# Chlorocebus sabaeus NOC4L Nucleolar complex associated 4 homolog

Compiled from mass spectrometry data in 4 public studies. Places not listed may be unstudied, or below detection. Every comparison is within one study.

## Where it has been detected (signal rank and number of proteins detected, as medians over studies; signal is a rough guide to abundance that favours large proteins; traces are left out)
COS-7 cells [rank 1400 of 7900 (1 study)]
Vero E6 cells [rank 2500 of 6100 (1 study)]
Vero E6 cells (Chlorocebus sabaeus with Severe acute respiratory syndrome coronavirus 2) [rank 2300 of 4400 (3 studies, 2300 to 2900)]